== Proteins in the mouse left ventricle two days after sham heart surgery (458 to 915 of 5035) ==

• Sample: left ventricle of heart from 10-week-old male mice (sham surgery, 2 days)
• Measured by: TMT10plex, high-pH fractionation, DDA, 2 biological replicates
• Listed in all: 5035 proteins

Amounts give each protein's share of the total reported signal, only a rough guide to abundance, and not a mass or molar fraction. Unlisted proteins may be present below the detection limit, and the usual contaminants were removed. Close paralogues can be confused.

• low density lipoprotein receptor-related pro (ENSMUSP00000044004.8); 0.046%
• Large ribosomal subunit protein uL18 (Rpl5); 0.046%
• acyl-Coenzyme A dehydrogenase family, member (ENSMUSP00000043424.5); 0.046%
• Annexin A7 (Anxa7); 0.046%
• Adenosine 5'-monophosphoramidase HINT2 (Hint2); 0.046%
• ATP synthase F(0) complex subunit f, mitochondrial (Atp5mf); 0.046%
• Hydroxymethylglutaryl-CoA lyase, mitochondrial (Hmgcl); 0.046%
• Proteasome subunit alpha type-3 (Psma3); 0.045%
• Omega-amidase NIT2 (Nit2); 0.045%
• Elongation factor 1-alpha 1 (Eef1a1); 0.045%
• Transketolase (Tkt); 0.045%
• 14-3-3 protein eta (Ywhah); 0.045%
• Solute carrier family 12 member 7 (Slc12a7); 0.045%
• Serine hydroxymethyltransferase, mitochondrial (Shmt2); 0.045%
• Small ribosomal subunit protein eS19 (Rps19); 0.045%
• Dihydropyrimidinase-related protein 2 (Dpysl2); 0.045%
• Small ribosomal subunit protein eS4 (Rps4x); 0.045%
• Bifunctional phosphoribosylaminoimidazole carboxylase/phosphoribosylaminoimidazole succinocarboxamide synthetase (Paics); 0.045%
• NADH dehydrogenase [ubiquinone] 1 beta subcomplex subunit 11, mitochondrial (Ndufb11); 0.045%
• Protein phosphatase 1 regulatory subunit 12B (Ppp1r12b); 0.044%
• Cytochrome c oxidase subunit 7A1, mitochondrial (Cox7a1); 0.044%
• Peptidyl-prolyl cis-trans isomerase D (Ppid); 0.044%
• Mitochondrial 10-formyltetrahydrofolate dehydrogenase (Aldh1l2); 0.044%
• Ankyrin-3 (Ank3); 0.044%
• ATP synthase F(0) complex subunit k, mitochondrial (Atp5mk); 0.044%
• LIM and calponin homology domains-containing protein 1 (Limch1); 0.044%
• Malonate--CoA ligase ACSF3, mitochondrial (Acsf3); 0.044%
• FYVE and coiled-coil domain-containing protein 1 (Fyco1); 0.044%
• 26S proteasome non-ATPase regulatory subunit 13 (Psmd13); 0.044%
• Galectin-1 (Lgals1); 0.044%
• Glyceraldehyde-3-phosphate dehydrogenase (Gapdh); 0.044%
• Aldehyde dehydrogenase X, mitochondrial (Aldh1b1); 0.044%
• Heterogeneous nuclear ribonucleoproteins A2/B1 (Hnrnpa2b1); 0.043%
• Cullin-3 (Cul3); 0.043%
• DnaJ homolog subfamily A member 2 (Dnaja2); 0.043%
• Cytochrome c oxidase subunit 6B1 (Cox6b1); 0.043%
• Golgi apparatus protein 1 (Glg1); 0.043%
• Junctophilin-2 (Jph2); 0.043%
• Fatty acid synthase (Fasn); 0.043%
• dihydropyrimidinase-like 3 (ENSMUSP00000112928.1); 0.043%
• Perilipin-3 (Plin3); 0.043%
• Serine hydrolase BPHL (Bphl); 0.043%
• Malonyl-CoA decarboxylase, mitochondrial (Mlycd); 0.043%
• CDGSH iron-sulfur domain-containing protein 1 (Cisd1); 0.043%
• ATP-dependent 6-phosphofructokinase, liver type (Pfkl); 0.043%
• Glutathione S-transferase A4 (Gsta4); 0.043%
• protein kinase, cAMP dependent regulatory, (ENSMUSP00000035220.6); 0.043%
• eukaryotic translation initiation factor 4, (ENSMUSP00000124551.1); 0.042%
• Cdc42-interacting protein 4 (Trip10); 0.042%
• Probable leucine--tRNA ligase, mitochondrial (Lars2); 0.042%
• T-complex protein 1 subunit delta (Cct4); 0.042%
• Hydroxyacid-oxoacid transhydrogenase, mitochondrial (Adhfe1); 0.042%
• Prolyl endopeptidase (Prep); 0.042%
• Rab GDP dissociation inhibitor alpha (Gdi1); 0.042%
• integrin alpha 7 (ENSMUSP00000096712.2); 0.042%
• Small ribosomal subunit protein uS15 (Rps13); 0.042%
• Hsc70-interacting protein (St13); 0.042%
• Ras-related protein Rab-14 (Rab14); 0.042%
• Oxysterol-binding protein 1 (Osbp); 0.042%
• Aldehyde dehydrogenase 1A1 (Aldh1a1); 0.042%
• Rho GDP-dissociation inhibitor 1 (Arhgdia); 0.042%
• Proliferation-associated protein 2G4 (Pa2g4); 0.042%
• Voltage-dependent calcium channel subunit alpha-2/delta-1 (Cacna2d1); 0.041%
• Mitochondrial disaggregase (Clpb); 0.041%
• DnaJ homolog subfamily C member 11 (Dnajc11); 0.041%
• 26S proteasome non-ATPase regulatory subunit 12 (Psmd12); 0.041%
• Large ribosomal subunit protein uL30 (Rpl7); 0.041%
• Maleylacetoacetate isomerase (Gstz1); 0.041%
• Glyoxylate reductase/hydroxypyruvate reductase (Grhpr); 0.041%
• Proton-coupled zinc antiporter SLC30A9, mitochondrial (Slc30a9); 0.041%
• Mitochondrial-processing peptidase subunit alpha (Pmpca); 0.041%
• Glycine--tRNA ligase (Gars1); 0.041%
• AP-2 complex subunit alpha-1 (Ap2a1); 0.041%
• Mitochondrial-processing peptidase subunit beta (Pmpcb); 0.041%
• Adenylyl cyclase-associated protein 2 (Cap2); 0.041%
• ATP-binding cassette sub-family E member 1 (Abce1); 0.041%
• Cytochrome c, somatic (Cycs); 0.04%
• Aldo-keto reductase family 1 member A1 (Akr1a1); 0.04%
• Large ribosomal subunit protein uL23 (Rpl23a); 0.04%
• Phosphatidylethanolamine-binding protein 1 (Pebp1); 0.04%
• Acyl carrier protein, mitochondrial (Ndufab1); 0.04%
• Dolichyl-diphosphooligosaccharide--protein glycosyltransferase subunit 1 (Rpn1); 0.04%
• Large ribosomal subunit protein eL8 (Rpl7a); 0.04%
• Coatomer subunit beta (Copb1); 0.04%
• Coatomer subunit delta (Arcn1); 0.04%
• ATP synthase F(1) complex subunit epsilon, mitochondrial (Atp5f1e); 0.04%
• Catenin beta-1 (Ctnnb1); 0.04%
• ATP synthase F(0) complex subunit g, mitochondrial (Atp5mg); 0.04%
• complement component 1, q subcomponent binding (ENSMUSP00000077612.6); 0.04%
• Neutral cholesterol ester hydrolase 1 (Nceh1); 0.04%
• Large ribosomal subunit protein mL37 (Mrpl37); 0.04%
• V-type proton ATPase catalytic subunit A (Atp6v1a); 0.04%
• golgi autoantigen, golgin subfamily b, macrogo (ENSMUSP00000045239.8); 0.04%
• Lamin-B1 (Lmnb1); 0.039%
• Superoxide dismutase [Mn], mitochondrial (Sod2); 0.039%
• Plakophilin-2 (Pkp2); 0.039%
• Perilipin-2 (Plin2); 0.039%
• Regulator of nonsense transcripts 1 (Upf1); 0.039%
• Annexin A11 (Anxa11); 0.039%
• Alanine--tRNA ligase, cytoplasmic (Aars1); 0.039%
• Annexin A4 (Anxa4); 0.039%
• UDP-glucose:glycoprotein glucosyltransferase 1 (Uggt1); 0.039%
• Prostaglandin E synthase 2 (Ptges2); 0.039%
• Cadherin-13 (Cdh13); 0.039%
• 3-hydroxyisobutyrate dehydrogenase, mitochondrial (Hibadh); 0.039%
• Adenylosuccinate lyase (Adsl); 0.039%
• Small ribosomal subunit protein uS2 (Rpsa); 0.039%
• RNA-binding protein FXR1 (Fxr1); 0.039%
• L-2-hydroxyglutarate dehydrogenase, mitochondrial (L2hgdh); 0.039%
• Complement factor H (Cfh); 0.039%
• SH3 domain-binding glutamic acid-rich protein (Sh3bgr); 0.039%
• Destrin (Dstn); 0.038%
• Dynamin-2 (Dnm2); 0.038%
• STE20-like serine/threonine-protein kinase (Slk); 0.038%
• Lumican (Lum); 0.038%
• Ankyrin-1 (Ank1); 0.038%
• Importin-5 (Ipo5); 0.038%
• Myosin regulatory light chain 2, ventricular/cardiac muscle isoform (Myl2); 0.038%
• A-kinase anchor protein 12 (Akap12); 0.038%
• KN motif and ankyrin repeat domain-containing protein 2 (Kank2); 0.038%
• 26S proteasome non-ATPase regulatory subunit 6 (Psmd6); 0.038%
• Ras-related protein Rab-7a (Rab7a); 0.038%
• FAST kinase domain-containing protein 4 (Tbrg4); 0.038%
• Guanylate-binding protein 2 (Gbp2); 0.038%
• Adenosine kinase (Adk); 0.038%
• Plexin-B2 (Plxnb2); 0.037%
• cAMP-dependent protein kinase catalytic subunit alpha (Prkaca); 0.037%
• Large ribosomal subunit protein uL3 (Rpl3); 0.037%
• ATP synthase F(1) complex subunit delta, mitochondrial (Atp5f1d); 0.037%
• Cofilin-2 (Cfl2); 0.037%
• AFG1-like ATPase (Afg1l); 0.037%
• Cytosol aminopeptidase (Lap3); 0.037%
• Nuclear migration protein nudC (Nudc); 0.037%
• ADP/ATP translocase 4 (Slc25a31); 0.037%
• Alpha-aminoadipic semialdehyde dehydrogenase (Aldh7a1); 0.037%
• V-type proton ATPase subunit B, brain isoform (Atp6v1b2); 0.037%
• Reticulon-4 (Rtn4); 0.037%
• 3-oxoacyl-[acyl-carrier-protein] reductase (Cbr4); 0.037%
• Small ribosomal subunit protein eS7 (Rps7); 0.037%
• Electron transfer flavoprotein regulatory factor 1 (Etfrf1); 0.037%
• cAMP-dependent protein kinase type I-alpha regulatory subunit (Prkar1a); 0.037%
• Actin-related protein 2/3 complex subunit 2 (Arpc2); 0.037%
• Transferrin receptor protein 1 (Tfrc); 0.037%
• solute carrier family 8 (sodium/calcium excha (ENSMUSP00000083725.3); 0.037%
• DnaJ homolog subfamily A member 4 (Dnaja4); 0.036%
• Arsenite methyltransferase (As3mt); 0.036%
• Iron-sulfur clusters transporter ABCB7, mitochondrial (Abcb7); 0.036%
• Mitochondrial import inner membrane translocase subunit Tim21 (Timm21); 0.036%
• Fermitin family homolog 2 (Fermt2); 0.036%
• COP9 signalosome complex subunit 4 (Cops4); 0.036%
• Nidogen-1 (Nid1); 0.036%
• N(alpha)-acetyltransferase 15, NatA auxiliary s (ENSMUSP00000029303.7); 0.036%
• Ubiquitin-protein ligase E3A (Ube3a); 0.036%
• cytidine monophosphate (UMP-CMP) kinase 1 (ENSMUSP00000030491.8); 0.036%
• Proteasome subunit alpha type-7 (Psma7); 0.036%
• Troponin T, cardiac muscle (Tnnt2); 0.036%
• Caveolae-associated protein 4 (Cavin4); 0.036%
• Methylmalonic aciduria type A homolog, mitochondrial (Mmaa); 0.036%
• Afadin (Afdn); 0.036%
• Histone H2B type 1-F/J/L (H2bc7); 0.036%
• Hsp90 co-chaperone Cdc37 (Cdc37); 0.036%
• Cytochrome c oxidase subunit 5A, mitochondrial (Cox5a); 0.036%
• Glycerol-3-phosphate dehydrogenase, mitochondrial (Gpd2); 0.036%
• Heat shock 70 kDa protein 1A (Hspa1a); 0.036%
• Leucyl-cystinyl aminopeptidase (Lnpep); 0.036%
• 10 kDa heat shock protein, mitochondrial (Hspe1); 0.036%
• Protein PALS2 (Pals2); 0.035%
• Coatomer subunit beta' (Copb2); 0.035%
• Glycerophosphocholine phosphodiesterase GPCPD1 (Gpcpd1); 0.035%
• Kynurenine--oxoglutarate transaminase 3 (Kyat3); 0.035%
• [Pyruvate dehydrogenase (acetyl-transferring)] kinase isozyme 4, mitochondrial (Pdk4); 0.035%
• RNA-binding protein Musashi homolog 2 (Msi2); 0.035%
• Tubulin beta-5 chain (Tubb5); 0.035%
• NADH dehydrogenase (ubiquinone) Fe-S protein (ENSMUSP00000022286.6); 0.035%
• Dihydropteridine reductase (Qdpr); 0.035%
• Annexin A3 (Anxa3); 0.035%
• Protein-L-isoaspartate(D-aspartate) O-methyltransferase (Pcmt1); 0.035%
• ATP-dependent RNA helicase SUPV3L1, mitochondrial (Supv3l1); 0.035%
• Protein phosphatase 1 regulatory subunit 7 (Ppp1r7); 0.035%
• Myopalladin (Mypn); 0.035%
• Large ribosomal subunit protein uL16 (Rpl10); 0.035%
• Lysophosphatidic acid phosphatase type 6 (Acp6); 0.035%
• heterogeneous nuclear ribonucleoprotein L (ENSMUSP00000134734.1); 0.035%
• Elongin-B (Elob); 0.035%
• Plastin-3 (Pls3); 0.035%
• B-cell receptor-associated protein 31 (Bcap31); 0.035%
• DEAD (Asp-Glu-Ala-Asp) box polypeptide 5 (ENSMUSP00000021062.5); 0.035%
• Small ribosomal subunit protein uS8 (Rps15a); 0.035%
• Non-POU domain-containing octamer-binding protein (Nono); 0.035%
• Collagen alpha-1(VI) chain (Col6a1); 0.035%
• Peroxisomal acyl-coenzyme A oxidase 1 (Acox1); 0.035%
• protein disulfide isomerase associated 6 (ENSMUSP00000052912.5); 0.034%
• Large ribosomal subunit protein mL45 (Mrpl45); 0.034%
• Heat shock protein beta-1 (Hspb1); 0.034%
• Profilin-1 (Pfn1); 0.034%
• vesicle-associated membrane protein, associated (ENSMUSP00000064699.4); 0.034%
• Laminin subunit beta-2 (Lamb2); 0.034%
• Prostaglandin reductase-3 (Ptgr3); 0.034%
• receptor accessory protein 5 (ENSMUSP00000006027.5); 0.034%
• Exportin-1 (Xpo1); 0.034%
• Proteasome subunit alpha type-5 (Psma5); 0.034%
• Ras suppressor protein 1 (ENSMUSP00000028059.2); 0.034%
• ATP-dependent RNA helicase DDX1 (Ddx1); 0.034%
• Apolipoprotein E (Apoe); 0.034%
• Clusterin (Clu); 0.034%
• Carnitine O-palmitoyltransferase 1, liver isoform (Cpt1a); 0.034%
• thimet oligopeptidase 1 (ENSMUSP00000005057.6); 0.034%
• Biliverdin reductase A (Blvra); 0.034%
• Cytoplasmic dynein 1 light intermediate chain 1 (Dync1li1); 0.034%
• Cullin-1 (Cul1); 0.034%
• Exocyst complex component 8 (Exoc8); 0.034%
• single-stranded DNA binding protein 1 (ENSMUSP00000110427.2); 0.033%
• Probable arginine--tRNA ligase, mitochondrial (Rars2); 0.033%
• Chloride intracellular channel protein 4 (Clic4); 0.033%
• Vesicle-fusing ATPase (Nsf); 0.033%
• Rho-associated protein kinase 1 (Rock1); 0.033%
• Phospholipid hydroperoxide glutathione peroxidase GPX4 (Gpx4); 0.033%
• Sulfide:quinone oxidoreductase, mitochondrial (Sqor); 0.033%
• predicted gene 20547 (ENSMUSP00000117677.1); 0.033%
• Isoaspartyl peptidase/L-asparaginase (Asrgl1); 0.033%
• 26S proteasome non-ATPase regulatory subunit 14 (Psmd14); 0.033%
• Tyrosine--tRNA ligase, cytoplasmic (Yars1); 0.033%
• GTP-binding nuclear protein Ran (Ran); 0.033%
• Adenylyl cyclase-associated protein 1 (Cap1); 0.033%
• Calpain-1 catalytic subunit (Capn1); 0.033%
• HECT domain containing 1 (ENSMUSP00000046766.8); 0.033%
• Retinol dehydrogenase 13 (Rdh13); 0.033%
• NAD(P)H dehydrogenase [quinone] 1 (Nqo1); 0.033%
• Calpain-2 catalytic subunit (Capn2); 0.033%
• Serine/threonine-protein phosphatase 2A 56 kDa regulatory subunit alpha isoform (Ppp2r5a); 0.033%
• Mannose-6-phosphate isomerase (Mpi); 0.033%
• Tryptophan--tRNA ligase, cytoplasmic (Wars1); 0.033%
• Tetratricopeptide repeat protein 38 (Ttc38); 0.033%
• Eukaryotic translation initiation factor 5A-1 (Eif5a); 0.033%
• Small ribosomal subunit protein mS39 (Ptcd3); 0.033%
• Unconventional myosin-XVIIIa (Myo18a); 0.033%
• Mitochondrial peptide methionine sulfoxide reductase (Msra); 0.033%
• Elongation factor Ts, mitochondrial (Tsfm); 0.033%
• heterogeneous nuclear ribonucleoprotein R (ENSMUSP00000101476.1); 0.033%
• Ubiquitin carboxyl-terminal hydrolase isozyme L3 (Uchl3); 0.033%
• Eukaryotic translation initiation factor 3 subunit C (Eif3c); 0.033%
• Large ribosomal subunit protein bL28m (Mrpl28); 0.033%
• Proline dehydrogenase 1, mitochondrial (Prodh); 0.033%
• Inhibitor of carbonic anhydrase (Inhca); 0.032%
• Histidine--tRNA ligase, cytoplasmic (Hars1); 0.032%
• Lipoprotein lipase (Lpl); 0.032%
• Small ribosomal subunit protein eS8 (Rps8); 0.032%
• Signal recognition particle subunit SRP54 (Srp54); 0.032%
• Large ribosomal subunit protein mL44 (Mrpl44); 0.032%
• Phenylalanine--tRNA ligase beta subunit (Farsb); 0.032%
• Amine oxidase [flavin-containing] B (Maob); 0.032%
• Inorganic pyrophosphatase (Ppa1); 0.032%
• NEDD8-conjugating enzyme Ubc12 (Ube2m); 0.032%
• Oxidoreductase NAD-binding domain-containing protein 1 (Oxnad1); 0.032%
• Septin-2 (Septin2); 0.032%
• Prothrombin (F2); 0.032%
• Intermembrane lipid transfer protein VPS13A (Vps13a); 0.032%
• Splicing factor 3B subunit 2 (Sf3b2); 0.032%
• A-kinase anchor protein 1, mitochondrial (Akap1); 0.032%
• Sterol carrier protein 2 (Scp2); 0.032%
• 4-trimethylaminobutyraldehyde dehydrogenase (Aldh9a1); 0.032%
• Mitochondrial calcium uniporter regulator 1 (Mcur1); 0.032%
• ADP-ribose glycohydrolase MACROD1 (Macrod1); 0.032%
• NADH dehydrogenase [ubiquinone] iron-sulfur protein 5 (Ndufs5); 0.031%
• Sorting nexin-2 (Snx2); 0.031%
• NADP-dependent malic enzyme (Me1); 0.031%
• acyl-Coenzyme A dehydrogenase family, membe (ENSMUSP00000046497.6); 0.031%
• Protein bicaudal D homolog 2 (Bicd2); 0.031%
• Phosphatidylinositol 3,4,5-trisphosphate 5-phosphatase 2 (Inppl1); 0.031%
• Beta-parvin (Parvb); 0.031%
• RAB3 GTPase activating protein subunit 2 (ENSMUSP00000066325.6); 0.031%
• ATP-dependent Clp protease proteolytic subunit, mitochondrial (Clpp); 0.031%
• Carboxylesterase 1C (Ces1c); 0.031%
• [Pyruvate dehydrogenase [acetyl-transferring]]-phosphatase 1, mitochondrial (Pdp1); 0.031%
• Eukaryotic translation initiation factor 3 subunit L (Eif3l); 0.031%
• Ribonuclease inhibitor (Rnh1); 0.031%
• Kelch-like protein 41 (Klhl41); 0.031%
• Ras-related protein Rab-2A (Rab2a); 0.031%
• Protein FAM210A (Fam210a); 0.031%
• Phospholipase A-2-activating protein (Plaa); 0.031%
• Flotillin-1 (Flot1); 0.031%
• Hypoxia up-regulated protein 1 (Hyou1); 0.031%
• Microtubule-associated protein RP/EB family member 1 (Mapre1); 0.031%
• Sorting nexin-5 (Snx5); 0.031%
• Heat shock 70 kDa protein 12B (Hspa12b); 0.031%
• Eukaryotic translation initiation factor 3 subunit B (Eif3b); 0.031%
• Cation-independent mannose-6-phosphate receptor (Igf2r); 0.031%
• F-box only protein 40 (Fbxo40); 0.031%
• metaxin 1 (ENSMUSP00000073261.4); 0.031%
• ankyrin repeat domain 1 (cardiac muscle) (ENSMUSP00000025718.8); 0.031%
• RuvB-like 2 (Ruvbl2); 0.031%
• BOS complex subunit NOMO1 (Nomo1); 0.031%
• Oxygen-dependent coproporphyrinogen-III oxidase, mitochondrial (Cpox); 0.031%
• Chondroitin sulfate proteoglycan 4 (Cspg4); 0.031%
• NAD-dependent protein deacylase sirtuin-5, mitochondrial (Sirt5); 0.031%
• [Pyruvate dehydrogenase (acetyl-transferring)] kinase isozyme 1, mitochondrial (Pdk1); 0.031%
• Regulator of microtubule dynamics protein 1 (Rmdn1); 0.03%
• AP-2 complex subunit mu (Ap2m1); 0.03%
• DnaJ homolog subfamily A member 3, mitochondrial (Dnaja3); 0.03%
• Catenin delta-1 (Ctnnd1); 0.03%
• Protein Hook homolog 3 (Hook3); 0.03%
• Glutathione S-transferase Mu 2 (Gstm2); 0.03%
• S100 calcium binding protein A1 (ENSMUSP00000058237.8); 0.03%
• Ribosome-releasing factor 2, mitochondrial (Gfm2); 0.03%
• Large ribosomal subunit protein uL22m (Mrpl22); 0.03%
• ATP-binding cassette sub-family C member 9 (Abcc9); 0.03%
• GMP synthase [glutamine-hydrolyzing] (Gmps); 0.03%
• ribosomal protein L10A (ENSMUSP00000048469.8); 0.03%
• Large ribosomal subunit protein mL39 (Mrpl39); 0.03%
• 6-phosphogluconolactonase (Pgls); 0.03%
• Bcl-2-like protein 13 (Bcl2l13); 0.03%
• Acyl-coenzyme A thioesterase 9, mitochondrial (Acot9); 0.03%
• Exopolyphosphatase PRUNE1 (Prune1); 0.03%
• Integrin alpha-6 (Itga6); 0.03%
• PRA1 family protein 3 (Arl6ip5); 0.03%
• ATP citrate lyase (ENSMUSP00000103012.1); 0.03%
• Platelet-activating factor acetylhydrolase IB subunit beta (Pafah1b1); 0.029%
• X-prolyl aminopeptidase (aminopeptidase P) 1 (ENSMUSP00000138250.1); 0.029%
• Dihydroorotate dehydrogenase (quinone), mitochondrial (Dhodh); 0.029%
• Rab GTPase-binding effector protein 1 (Rabep1); 0.029%
• Alpha-methylacyl-CoA racemase (Amacr); 0.029%
• Matrin-3 (Matr3); 0.029%
• ubiquinol-cytochrome c reductase binding protei (ENSMUSP00000021993.4); 0.029%
• Small ribosomal subunit protein uS15m (Mrps15); 0.029%
• thyroid hormone receptor interactor 11 (ENSMUSP00000021605.7); 0.029%
• Phenylalanine--tRNA ligase, mitochondrial (Fars2); 0.029%
• Transgelin-2 (Tagln2); 0.029%
• Glutathione synthetase (Gss); 0.029%
• Nuclear pore complex protein Nup93 (Nup93); 0.029%
• Small ribosomal subunit protein eS10 (Rps10); 0.029%
• 1-acyl-sn-glycerol-3-phosphate acyltransferase gamma (Agpat3); 0.029%
• Geranylgeranyl transferase type-2 subunit alpha (Rabggta); 0.029%
• 6-phosphofructo-2-kinase/fructose-2,6-bipho (ENSMUSP00000066426.6); 0.029%
• signal recognition particle 72 (ENSMUSP00000098648.3); 0.029%
• Collagen alpha-2(VI) chain (Col6a2); 0.029%
• Catechol O-methyltransferase (Comt); 0.029%
• ATP-dependent clpX-like chaperone, mitochondrial (Clpx); 0.029%
• Ubiquitin carboxyl-terminal hydrolase 14 (Usp14); 0.029%
• Carboxymethylenebutenolidase homolog (Cmbl); 0.028%
• Band 4.1-like protein 2 (Epb41l2); 0.028%
• AP-1 complex subunit beta-1 (Ap1b1); 0.028%
• Large ribosomal subunit protein uL13 (Rpl13a); 0.028%
• Wolframin (Wfs1); 0.028%
• Large ribosomal subunit protein eL21 (Rpl21); 0.028%
• Pyruvate kinase PKM (Pkm); 0.028%
• Inter-alpha-trypsin inhibitor heavy chain H2 (Itih2); 0.028%
• Nuclear protein localization protein 4 homolog (Nploc4); 0.028%
• Signal transducer and activator of transcription 3 (Stat3); 0.028%
• Disheveled-associated activator of morphogenesis 1 (Daam1); 0.028%
• tight junction protein 1 (ENSMUSP00000032729.6); 0.028%
• eIF5-mimic protein 2 (Bzw1); 0.028%
• Small ribosomal subunit protein uS4 (Rps9); 0.028%
• Glycogenin-1 (Gyg1); 0.028%
• Ubiquitin thioesterase OTUB1 (Otub1); 0.028%
• Mitogen-activated protein kinase kinase kinase 20 (Map3k20); 0.028%
• Tropomyosin alpha-4 chain (Tpm4); 0.028%
• Large ribosomal subunit protein eL13 (Rpl13); 0.028%
• Translational activator of cytochrome c oxidase 1 (Taco1); 0.028%
• Sorbitol dehydrogenase (Sord); 0.028%
• Threonine--tRNA ligase, mitochondrial (Tars2); 0.028%
• Large ribosomal subunit protein uL24m (Mrpl24); 0.028%
• Acylglycerol kinase, mitochondrial (Agk); 0.028%
• Heterogeneous nuclear ribonucleoprotein A1 (Hnrnpa1); 0.028%
• aspartate-beta-hydroxylase (ENSMUSP00000100069.3); 0.028%
• Peroxiredoxin-like 2A (Prxl2a); 0.028%
• Protein ERGIC-53 (Lman1); 0.028%
• Mitochondrial import receptor subunit TOM40 homolog (Tomm40); 0.028%
• myosin, light polypeptide kinase (ENSMUSP00000023538.8); 0.028%
• Coagulation factor XIII A chain (F13a1); 0.028%
• Cadherin-2 (Cdh2); 0.028%
• Eukaryotic translation initiation factor 2 subunit 1 (Eif2s1); 0.028%
• Dipeptidyl peptidase 3 (Dpp3); 0.028%
• Mitochondrial pyruvate carrier 1 (Mpc1); 0.027%
• Phytanoyl-CoA dioxygenase, peroxisomal (Phyh); 0.027%
• NADH dehydrogenase [ubiquinone] 1 alpha subcomplex assembly factor 4 (Ndufaf4); 0.027%
• Eukaryotic translation initiation factor 4B (Eif4b); 0.027%
• Troponin I, cardiac muscle (Tnni3); 0.027%
• Serine--tRNA ligase, cytoplasmic (Sars1); 0.027%
• Integrin alpha-1 (Itga1); 0.027%
• Myosin light chain 3 (Myl3); 0.027%
• Microtubule-associated protein 1B (Map1b); 0.027%
• Peptidyl-glycine alpha-amidating monooxygenase (Pam); 0.027%
• esterase D/formylglutathione hydrolase (ENSMUSP00000022573.10); 0.027%
• Glutaredoxin-3 (Glrx3); 0.027%
• E3 SUMO-protein ligase RanBP2 (Ranbp2); 0.027%
• Inter-alpha-trypsin inhibitor heavy chain H1 (Itih1); 0.027%
• Prostaglandin reductase 2 (Ptgr2); 0.027%
• Complement C5 (C5); 0.027%
• Large ribosomal subunit protein eL28 (Rpl28); 0.027%
• Ubiquinone biosynthesis O-methyltransferase, mitochondrial (Coq3); 0.027%
• High mobility group protein B1 (Hmgb1); 0.027%
• Small ribosomal subunit protein RACK1 (Rack1); 0.027%
• Small ribosomal subunit protein uS9 (Rps16); 0.027%
• Splicing factor, proline- and glutamine-rich (Sfpq); 0.027%
• Leucine-rich repeat-containing protein 47 (Lrrc47); 0.027%
• Acyl-coenzyme A thioesterase 2, mitochondrial (Acot2); 0.027%
• Monocarboxylate transporter 1 (Slc16a1); 0.027%
• Long-chain fatty acid transport protein 1 (Slc27a1); 0.027%
• Aspartyl aminopeptidase (Dnpep); 0.027%
• Proteasome subunit beta type-5 (Psmb5); 0.027%
• septin 7 (ENSMUSP00000127641.2); 0.027%
• TBC1 domain family member 9B (Tbc1d9b); 0.027%
• Phosphoglycerate mutase 1 (Pgam1); 0.026%
• Aspartyl/asparaginyl beta-hydroxylase (Asph); 0.026%
• Acylphosphatase-2 (Acyp2); 0.026%
• Serine/threonine-protein kinase WNK1 (Wnk1); 0.026%
• Large ribosomal subunit protein eL19 (Rpl19); 0.026%
• Very-long-chain enoyl-CoA reductase (Tecr); 0.026%
• Plasminogen (Plg); 0.026%
• Protein kinase C and casein kinase II substrate protein 3 (Pacsin3); 0.026%
• Cytosolic non-specific dipeptidase (Cndp2); 0.026%
• Ubiquitin-conjugating enzyme E2 N (Ube2n); 0.026%
• Acylamino-acid-releasing enzyme (Apeh); 0.026%
• Cytochrome c oxidase assembly factor 7 (Coa7); 0.026%
• NADH dehydrogenase (ubiquinone) 1 alpha subc (ENSMUSP00000028768.1); 0.026%
• Probable E3 ubiquitin-protein ligase HERC4 (Herc4); 0.026%
• phosphatidylinositol 4-kinase, catalytic, alp (ENSMUSP00000036162.5); 0.026%
• Adenylate kinase 4, mitochondrial (Ak4); 0.026%
• Mitochondrial intermediate peptidase (Mipep); 0.026%
• AarF domain-containing protein kinase 1 (Adck1); 0.026%
• Mitochondrial amidoxime reducing component 2 (Mtarc2); 0.026%
• Saccharopine dehydrogenase-like oxidoreductase (Sccpdh); 0.026%
• Eukaryotic initiation factor 4A-I (Eif4a1); 0.026%
• Small ribosomal subunit protein uS9m (Mrps9); 0.026%
• Casein kinase II subunit alpha (Csnk2a1); 0.026%
• Collagen alpha-6(VI) chain (Col6a6); 0.026%
• 2-methoxy-6-polyprenyl-1,4-benzoquinol methylase, mitochondrial (Coq5); 0.026%
• GMP reductase 1 (Gmpr); 0.026%
• Small ribosomal subunit protein eS6 (Rps6); 0.026%
• Alpha-2-HS-glycoprotein (Ahsg); 0.026%
• ATP synthase F(0) complex subunit C1, mitochondrial (Atp5mc1); 0.026%
• splicing factor 3b, subunit 1 (ENSMUSP00000027127.7); 0.026%
• Thioredoxin (Txn); 0.026%
• Transmembrane emp24 domain-containing protein 10 (Tmed10); 0.026%
• hydroxyacyl glutathione hydrolase (ENSMUSP00000113051.1); 0.026%
• Mitochondrial fission process protein 1 (Mtfp1); 0.025%
• AP-2 complex subunit alpha-2 (Ap2a2); 0.025%
• 1,4-alpha-glucan-branching enzyme (Gbe1); 0.025%
• ADP-ribosylation factor 5 (Arf5); 0.025%
• AP-1 complex subunit mu-1 (Ap1m1); 0.025%
• Eukaryotic translation initiation factor 2A (Eif2a); 0.025%
• Influenza virus NS1A-binding protein homolog (Ivns1abp); 0.025%
• Ataxin-10 (Atxn10); 0.025%
• Large ribosomal subunit protein uL15m (Mrpl15); 0.025%
• immunoglobulin heavy constant gamma 1 (G1m marker) (ENSMUSP00000100216.1); 0.025%
• 2-oxoisovalerate dehydrogenase subunit beta, mitochondrial (Bckdhb); 0.025%
• serine (or cysteine) peptidase inhibitor, cl (ENSMUSP00000006391.4); 0.025%
• 5'-nucleotidase domain-containing protein 3 (Nt5dc3); 0.025%
• Acidic leucine-rich nuclear phosphoprotein 32 family member A (Anp32a); 0.025%
• sacsin (ENSMUSP00000113377.1); 0.025%
• Eukaryotic translation initiation factor 3 subunit H (Eif3h); 0.025%
• Ribosome maturation protein SBDS (Sbds); 0.025%
• Metaxin-2 (Mtx2); 0.025%
• palmdelphin (ENSMUSP00000044693.7); 0.025%
• ATP-binding cassette sub-family B member 10, mitochondrial (Abcb10); 0.025%
• DnaJ homolog subfamily B member 4 (Dnajb4); 0.025%
• Large ribosomal subunit protein uL1m (Mrpl1); 0.025%
• Protein phosphatase 1A (Ppm1a); 0.025%